# Importin subunit alpha (KPNA1) in Chlorocebus sabaeus

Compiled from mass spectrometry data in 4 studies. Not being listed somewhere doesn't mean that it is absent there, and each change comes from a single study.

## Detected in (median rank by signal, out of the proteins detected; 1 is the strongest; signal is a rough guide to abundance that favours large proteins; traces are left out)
• Vero E6 cells | rank 1200 of 5100 (2 studies, 240 to 2100)
• Vero E6 cells (Chlorocebus sabaeus with Severe acute respiratory syndrome coronavirus 2) | rank 1900 of 4400 (3 studies, 400 to 2400)
• COS-7 cells | rank 3300 of 7900 (1 study)